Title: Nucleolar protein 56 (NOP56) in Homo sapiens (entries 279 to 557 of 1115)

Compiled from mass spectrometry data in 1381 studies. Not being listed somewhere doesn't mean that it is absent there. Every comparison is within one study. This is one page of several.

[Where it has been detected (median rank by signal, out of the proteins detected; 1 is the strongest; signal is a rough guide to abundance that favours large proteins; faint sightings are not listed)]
- HFE cells — #330 of 1700 (1 study)
- Expi293F cells — #480 of 3400 (1 study)
- peripheral blood mononuclear cells — #630 of 5900 (5 studies, 350 to 830)
- NB1 cells — #750 of 8300 (2 studies, 540 to 960)
- pericytes (Homo sapiens with Severe acute respiratory syndrome coronavirus 2) — #660 of 6500 (1 study)
- CuFi-5 cells — #500 of 3700 (1 study)
- WPMY-1 cells — #460 of 3100 (1 study)
- HK-2 cells (Homo sapiens with Severe acute respiratory syndrome coronavirus 2) — #540 of 4300 (1 study)
- podocytes — #440 of 2900 (1 study)
- LPS141 cells — #670 of 6600 (1 study)
- OKF6/TERT1 cells — #530 of 4100 (1 study)
- pericytes (Homo sapiens with Human immunodeficiency virus 1 with Severe acute respiratory syndrome coronavirus 2) — #670 of 6500 (1 study)
- LS1034 cells — #740 of 7900 (1 study)
- prostate tumor xenograft — #320 of 1500 (1 study)
- colon cancer cells — #650 of 6100 (1 study)
- intrahepatic cholangiocarcinoma cell lines — #430 of 2700 (1 study)
- HepG2 cells — #640 of 5800 (21 studies, middle half 390 to 750)
- SCaBER cells — #620 of 5400 (1 study)
- Ramos cells — #570 of 4500 (5 studies, 300 to 3200)
- SW1463 cells — #790 of 8600 (1 study)
- HFF-1 cells (Homo sapiens with Human betaherpesvirus 5) — #610 of 5100 (1 study)
- pancreatic neuroendocrine neoplasm — #720 of 7000 (1 study)
- HSB-2 cells — #490 of 3300 (1 study)
- HEK293 cells — #650 of 5700 (50 studies, middle half 390 to 990)
- H1944 cells — #440 of 2700 (1 study)
- NCH82 cells — #440 of 2600 (1 study)
- MFM223 and MDA-MB-231 cells — #720 of 6900 (1 study)
- OVCAR-8 cells — #670 of 6000 (3 studies, 280 to 1100)
- decidua — #380 of 1900 (1 study)
- LS174T cells — #600 of 4700 (2 studies, 490 to 710)
- HFFF-TERT fibroblasts (Homo sapiens with Human betaherpesvirus 5) — #730 of 7000 (2 studies, 640 to 820)
- nasal epithelium ALI culture (Homo sapiens with Severe acute respiratory syndrome coronavirus 2) — #580 of 4300 (1 study)
- ChiPS4 cells — #550 of 3900 (1 study)
- vertebra bone marrow — #650 of 5400 (1 study)
- telencephalic organoids — #680 of 5900 (1 study)
- Jurkat cells — #680 of 5900 (18 studies, middle half 430 to 890)
- KM12C cells — #730 of 6800 (1 study)
- PNT1A cells — #650 of 5300 (1 study)
- MOLT-4 cells — #670 of 5600 (2 studies, 320 to 1000)
- Mono-Mac-6 cells — #690 of 6000 (1 study)
- HFFF2 cells — #730 of 6700 (1 study)
- kidney tubular epithelial cells — #860 of 9200 (1 study)
- K562 cells — #690 of 5900 (24 studies, middle half 450 to 1100)
- HCCLM3 cells — #680 of 5800 (1 study)
- cortical organoids — #630 of 4900 (4 studies, 330 to 870)
- brainstem organoids — #500 of 3000 (1 study)
- SK-HEP-1 cells — #550 of 3600 (1 study)
- NCI-H1568 cells — #770 of 7200 (1 study)
- T cells — #590 of 4200 (6 studies, 270 to 1800)
- gastric tumor tissue immune cells — #370 of 1600 (1 study)
- MDA-MB-231 cells — #590 of 4200 (37 studies, middle half 410 to 990)
- nasal epithelium ALI culture — #600 of 4300 (1 study)
- epidermal keratinocytes — #530 of 3400 (2 studies, 430 to 640)
- hCMEC/D3 cells — #680 of 5500 (2 studies, 320 to 1000)
- H4 cells — #660 of 5100 (1 study)
- SK-BR-3 cells — #690 of 5600 (3 studies, 510 to 840)
- iPSC-derived neurons — #760 of 6800 (6 studies, 320 to 2500)
- MO3.13 cells — #400 of 1800 (4 studies, 71 to 1400)
- valve interstitial cells — #810 of 7600 (1 study)
- DLD-1 cells — #570 of 3800 (9 studies, middle half 500 to 720)
- iPSC-derived astrocytes — #770 of 6800 (4 studies, 460 to 1400)
- Panc 10.05 cells — #690 of 5500 (1 study)
- patient-derived tumoroids — #760 of 6600 (1 study)
- OMM2.5 cells — #540 of 3400 (1 study)
- UPMM3 cells — #540 of 3200 (1 study)
- N/TERT keratinocytes — #650 of 4700 (1 study)
- B cells — #510 of 2900 (3 studies, 420 to 580)
- glioma stem cells — #800 of 7000 (3 studies, 440 to 980)
- HaCaT cells — #480 of 2500 (9 studies, middle half 470 to 780)
- HSMM-C3 cells — #620 of 4100 (1 study)
- HFFF-TERT fibroblasts (Homo sapiens with Vaccinia virus) — #810 of 6900 (2 studies, 750 to 860)
- embryoid bodies — #820 of 7200 (1 study)
- iPSC-derived cardioids — #660 of 4600 (1 study)
- ALL-SIL cells — #560 of 3300 (1 study)
- HFFF-TERT fibroblasts — #810 of 6900 (2 studies, 750 to 870)
- organotypic epidermis — #800 of 6700 (1 study)
- THP-1 cells — #650 of 4400 (19 studies, middle half 470 to 840)
- HT-29 cells — #830 of 7100 (6 studies, 580 to 1400)
- osteosarcoma cells — #830 of 7100 (1 study)
- Huh1 cells — #760 of 5900 (2 studies, 610 to 900)
- NBL-S cells — #620 of 3900 (1 study)
- colorectal adenoma — #710 of 5200 (2 studies, 460 to 960)
- A549 cells (Homo sapiens with Severe acute respiratory syndrome coronavirus 2) — #630 of 4100 (4 studies, 320 to 1400)
- MOLM-13 cells — #700 of 4800 (4 studies, 390 to 960)
- BE(2)-C cells — #740 of 5400 (2 studies, 500 to 980)
- OVCAR-3 cells — #860 of 7300 (3 studies, 600 to 1100)
- neural progenitor cells — #760 of 5700 (5 studies, 380 to 1200)
- WM239A cells — #860 of 7200 (1 study)
- cancer-associated fibroblasts — #830 of 6700 (2 studies, 680 to 980)
- 2102Ep cells — #570 of 3200 (1 study)
- H441 cells — #880 of 7600 (3 studies, 240 to 1100)
- KM12L4a cells — #760 of 5600 (1 study)
- U-87 MG cells — #730 of 5200 (4 studies, 490 to 810)
- lung tumor — #700 of 4700 (5 studies, 22 to 1300)
- H9 embryonic stem cells — #690 of 4600 (1 study)
- neural stem cells — #940 of 8400 (2 studies, 740 to 1100)
- glioblastoma cells — #820 of 6400 (5 studies, 530 to 2900)
- MNT-1 cells — #780 of 5800 (2 studies, 710 to 860)
- trophectoderm stem cells — #570 of 3000 (1 study)
- HCC38 cells — #320 of 960 (1 study)
- metastatic pancreatic ductal adenocarcinoma tumor — #870 of 7000 (1 study)
- H1299 cells — #890 of 7300 (3 studies, 460 to 3200)
- kidney tubules — #730 of 5000 (1 study)
- 143B cells — #700 of 4500 (1 study)
- breast tumor — #630 of 3700 (8 studies, middle half 420 to 800)
- pluripotent stem cell-derived neurons — #670 of 4100 (1 study)
- OCI-Ly1 cells — #930 of 7900 (1 study)
- dentate gyrus — #740 of 4900 (1 study)
- Ewing sarcoma cells — #900 of 7300 (1 study)
- transplanted colon organoids — #720 of 4700 (1 study)
- UPMM2 cells — #580 of 3000 (1 study)
- bronchial epithelial cells — #730 of 4600 (2 studies, 460 to 990)
- HPAF-II cells — #560 of 2700 (3 studies, 500 to 840)
- VCaP cells — #850 of 6300 (2 studies, 280 to 1400)
- IGROV1 cells — #770 of 5200 (1 study)
- EA.hy926 cells — #960 of 7900 (2 studies, 350 to 1600)
- WM-266-4 cells — #540 of 2500 (1 study)
- MV4-11 cells — #860 of 6300 (6 studies, 420 to 1400)
- exocrine pancreas — #830 of 5800 (2 studies, 740 to 910)
- cerebral organoids — #800 of 5400 (9 studies, middle half 600 to 1200)
- iPSC-derived cardiomyocytes — #740 of 4600 (8 studies, middle half 610 to 1100)
- A549-ACE2 cells (Homo sapiens with Severe acute respiratory syndrome coronavirus 2) — #820 of 5700 (3 studies, 590 to 1200)
- A549-ACE2 cells — #820 of 5700 (3 studies, 580 to 1300)
- NCI-H2030 cells — #820 of 5600 (2 studies, 760 to 880)
- BT-549 cells — #850 of 5900 (4 studies, 490 to 1100)
- breast lobules — #330 of 900 (1 study)
- ARPE-19 cells — #900 of 6600 (2 studies, 580 to 1200)
- JHOC-5 cells — #920 of 6900 (2 studies, 750 to 1100)
- A549-ACE2 cells (Homo sapiens with Severe acute respiratory syndrome-related coronavirus) — #840 of 5700 (1 study)
- A549 cells (Homo sapiens with Simian adenovirus Y25 with Severe acute respiratory syndrome coronavirus 2) — #890 of 6400 (1 study)
- A2780 cells — #960 of 7300 (3 studies, 750 to 2200)
- NT2-D1 cells — #780 of 4800 (1 study)
- pancreatic tumor epithelium — #630 of 3200 (1 study)
- VL-17A cells — #870 of 6100 (1 study)
- NCI-H838 cells — #630 of 3100 (1 study)
- MRC-5 cells (Homo sapiens with Simian adenovirus Y25 with Severe acute respiratory syndrome coronavirus 2) — #860 of 5900 (1 study)
- SW48 cells — #650 of 3400 (1 study)
- KARPAS-45 cells — #650 of 3400 (1 study)
- iPSC-derived microglia — #920 of 6700 (2 studies, 740 to 1100)
- MCF10A cells — #760 of 4500 (10 studies, middle half 480 to 930)
- A431/CCKBR cells — #670 of 3500 (1 study)
- ECRF24 cells — #650 of 3300 (1 study)
- iPSC-derived astrocytes (Homo sapiens with JC polyomavirus) — #990 of 7600 (1 study)
- giant cell tumor of bone cells — #960 of 7000 (1 study)
- pelvis bone marrow — #840 of 5500 (1 study)
- NIH:OVCAR-3 cells — #800 of 4900 (1 study)
- SK-MEL-239 cells — #780 of 4700 (1 study)
- LOUCY cells — #690 of 3600 (1 study)
- SNU-387 cells — #910 of 6300 (2 studies, 520 to 1300)
- U251 cells — #850 of 5400 (3 studies, 700 to 2200)
- pancreatic ductal adenocarcinoma cells — #440 of 1400 (1 study)
- mature monocyte-derived dendritic cells — #710 of 3800 (1 study)
- PC-3 cells — #880 of 5800 (10 studies, middle half 440 to 1000)
- OVSAHO cells — #820 of 5000 (1 study)
- SK-OV-3 cells — #770 of 4400 (4 studies, 640 to 1300)
- CD8+ T cells — #570 of 2400 (4 studies, 230 to 1200)
- gastric tumor tissue — #450 of 1500 (1 study)
- HFFF-TERT fibroblasts (Homo sapiens with human cytomegalovirus) — #890 of 5800 (1 study)
- trophoblast stem cells — #850 of 5200 (2 studies, 640 to 1000)
- SCC-25 cells — #670 of 3300 (1 study)
- endothelial colony forming cells — #1100 of 8300 (1 study)
- monocyte-derived mature dendritic cells — #740 of 3900 (1 study)
- imBMEP-A cells — #700 of 3500 (1 study)
- THP-1 macrophages — #820 of 4800 (8 studies, middle half 730 to 1000)
- skull bone marrow — #780 of 4300 (1 study)
- skin-derived mast cells — #760 of 4100 (1 study)
- AC16 cells (Homo sapiens with Severe acute respiratory syndrome coronavirus 2) — #790 of 4400 (1 study)
- Flp-In 293 cells — #1000 of 7700 (1 study)
- T24 cells — #900 of 5700 (3 studies, 440 to 1300)
- NCI-H1650 cells — #690 of 3300 (1 study)
- SK-N-SH cells (Homo sapiens with Severe acute respiratory syndrome coronavirus 2) — #810 of 4600 (1 study)
- intestinal organoid monolayers (Homo sapiens with microbial community) — #960 of 6300 (1 study)
- differentiated neurons — #680 of 3200 (1 study)
- MCF7 cells — #820 of 4600 (33 studies, middle half 500 to 1300)
- SQ20B cells — #690 of 3200 (1 study)
- SK-N-SH cells (Homo sapiens with Japanese encephalitis virus) — #680 of 3200 (1 study)
- lung adenocarcinoma cells — #1000 of 7100 (2 studies, 150 to 1900)
- cortical neurons — #570 of 2200 (1 study)
- GSC456 glioblastoma stem cells — #1000 of 7000 (1 study)
- ES-2 cells — #850 of 4800 (1 study)
- LGG275 astrocytoma cells — #890 of 5300 (1 study)
- HLE-B3 cells — #830 of 4600 (1 study)
- CD4+ CAR-T cells — #880 of 5100 (1 study)
- mesangial cells — #1000 of 6800 (1 study)
- SEM cells — #1100 of 8100 (1 study)
- BJ-5ta cells — #990 of 6400 (1 study)
- SK-N-SH cells — #710 of 3300 (1 study)
- SW1710 cells — #620 of 2500 (1 study)
- skin mast cells — #670 of 2900 (1 study)
- liver metastasis — #1000 of 7000 (1 study)
- blastocyst — #950 of 5800 (1 study)
- cholangiocytes — #1100 of 7500 (1 study)
- AGS cells — #910 of 5300 (3 studies, 650 to 990)
- EBC-1 cells — #1100 of 7100 (1 study)
- HepaRG cells — #590 of 2200 (1 study)
- paraganglioma — #740 of 3500 (1 study)
- ACHN cells — #740 of 3400 (1 study)
- A-498 cells — #930 of 5300 (2 studies, 790 to 1100)
- monocyte-derived mature dendritic cells (Homo sapiens with Human alphaherpesvirus 1) — #790 of 3900 (1 study)
- HEK293 Flp-In cells — #1200 of 8400 (1 study)
- H226 cells — #720 of 3100 (1 study)
- prostate cancer organoids — #1100 of 7100 (1 study)
- pleura — #950 of 5500 (1 study)
- MAST109 cells — #1200 of 8700 (1 study)
- oral squamous cell carcinoma — #870 of 4600 (1 study)
- BEAS-2B cells — #930 of 5100 (2 studies, 720 to 1100)
- skin organoid epidermis — #1100 of 7100 (1 study)
- Panc-1 cells — #970 of 5600 (8 studies, middle half 660 to 1100)
- choroid plexus organoids — #1000 of 6300 (1 study)
- Caki-2 cells — #740 of 3300 (1 study)
- iPSC-derived cardiomyocyte differentiation culture — #860 of 4400 (1 study)
- breast — #850 of 4200 (4 studies, 540 to 1700)
- mesenchymal stem cells — #910 of 4800 (4 studies, 590 to 1200)
- hTERT RPE-1 cells — #1100 of 7100 (3 studies, 1100 to 1600)
- iPSC-derived cortical neurons — #980 of 5500 (2 studies, 960 to 990)
- pancreatic duct-like organoids — #950 of 5200 (2 studies, 730 to 1200)
- SK-N-SH cells (Homo sapiens with West Nile virus) — #750 of 3200 (1 study)
- neuroepithelial stem cells — #760 of 3200 (1 study)
- monocyte-derived mature dendritic cells (Homo sapiens with Human alphaherpesvirus 2) — #830 of 3900 (1 study)
- H1975 cells — #740 of 3000 (1 study)
- BT40 cells — #910 of 4600 (1 study)
- HBLAK cells — #660 of 2400 (1 study)
- pancreatic islets — #920 of 4700 (3 studies, 570 to 1100)
- neuroblastoma cells — #700 of 2700 (2 studies, 600 to 800)
- mature monocyte-derived dendritic cells (Homo sapiens with human herpesvirus 1) — #830 of 3800 (1 study)
- MRC-5 cells — #930 of 4700 (2 studies, 770 to 1100)
- nasal mucosa — #860 of 4000 (1 study)
- adrenal gland — #1100 of 6300 (3 studies, 930 to 1900)
- pancreatic ductal adenocarcinoma xenograft (Homo sapiens with Mus musculus) — #720 of 2800 (1 study)
- synovial membrane — #1100 of 7000 (1 study)
- HEL cells — #1000 of 5500 (1 study)
- BxPC-3 cells — #790 of 3300 (3 studies, 760 to 900)
- NLF cells — #820 of 3600 (1 study)
- AsPC-1 cells — #860 of 4000 (3 studies, 460 to 900)
- tonsil — #970 of 5000 (1 study)
- RERF-LC-KJ cells — #790 of 3300 (1 study)
- prostate — #950 of 4700 (2 studies, 770 to 1100)
- kidney tubulointerstitium — #1100 of 6800 (1 study)
- OV81.2 cells — #1200 of 7200 (1 study)
- granulosa cells — #880 of 4000 (4 studies, 790 to 930)
- endometrium — #870 of 4000 (1 study)
- internal thoracic artery endothelial cells — #770 of 3000 (1 study)
- colon organoids — #970 of 4800 (2 studies, 620 to 1300)
- testis — #1100 of 5700 (1 study)
- HD-MB03 cells — #920 of 4300 (2 studies, 440 to 1400)
- mature monocyte-derived dendritic cells (Homo sapiens with human herpesvirus 2) — #870 of 3800 (1 study)
- adipose tissue mast cells — #770 of 3000 (1 study)
- Huh7 xenograft tumor (Homo sapiens with Mus musculus) — #940 of 4400 (1 study)
- DKFZ-BT40 cells — #1100 of 5600 (1 study)
- HEK293T cells (Homo sapiens with Human immunodeficiency virus 2) — #420 of 890 (1 study)
- Ishikawa cells — #1000 of 5400 (2 studies, 930 to 1200)
- epidermis — #650 of 2100 (4 studies, 420 to 1300)
- RPTEC/TERT1 cells — #830 of 3300 (2 studies, 770 to 890)
- monocytes (Homo sapiens with Zika virus) — #770 of 2800 (1 study)
- LN-229 cells — #640 of 2000 (2 studies, 440 to 840)
- microglia — #1200 of 7200 (1 study)
- kidney endothelial cells — #1300 of 8500 (1 study)
- skeletal muscle myotubes — #850 of 3400 (2 studies, 400 to 1300)
- bone marrow mesenchymal stem cells — #1100 of 5500 (2 studies, 800 to 1400)
- ascending colon — #690 of 2300 (1 study)
- NCI-H23 cells — #1100 of 5400 (2 studies, 670 to 1500)
- lymphoma cell lines — #1400 of 9100 (1 study)
- intracellular in epithelial cells (Pseudomonas aeruginosa with Homo sapiens) — #950 of 4200 (1 study)
- thyroid gland — #930 of 4000 (3 studies, 630 to 970)
- OECM-1 cells — #1200 of 6700 (1 study)
- brain endothelial cells — #1400 of 8500 (1 study)
- A431 cells — #1200 of 6200 (4 studies, 620 to 1700)
- retina — #950 of 4100 (2 studies, 910 to 990)
- sonicate fluid — #780 of 2700 (1 study)
- LN-18 cells — #710 of 2300 (1 study)
- ABC-1 cells — #860 of 3300 (1 study)
- kidney organoids — #930 of 3800 (2 studies, 410 to 1500)
- bone marrow mesenchymal stromal cells — #1000 of 4800 (2 studies, 960 to 1100)
- HEK293T cells (Homo sapiens with Human immunodeficiency virus 1) — #450 of 890 (1 study)
- 1411H cells — #690 of 2100 (1 study)
- RPE1 cells — #840 of 3000 (5 studies, 370 to 1300)
- umbilical vein endothelial cells — #980 of 4100 (6 studies, 410 to 1500)
- bronchial epithelial cells (Homo sapiens with Severe acute respiratory syndrome-related coronavirus) — #1100 of 5400 (1 study)
- SaOS-2 cells — #1300 of 7000 (1 study)